potF4 Putative periplasmic spermidine/putrescine-binding protein, Pseudomonas aeruginosa

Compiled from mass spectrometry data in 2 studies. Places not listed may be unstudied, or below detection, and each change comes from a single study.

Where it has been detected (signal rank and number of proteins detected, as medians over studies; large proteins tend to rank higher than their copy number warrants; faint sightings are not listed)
- pellicle biofilm — no. 810 of 1800 (1 study)
- cultured cells — no. 1500 of 3300 (2 studies, 1100 to 1800)

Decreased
- Pseudomonas aeruginosa UCBPP-PA14 cells in MOPS minimal medium; nutrient-replete growth vs 48 h nitrogen starvation: 4.1× (n=4)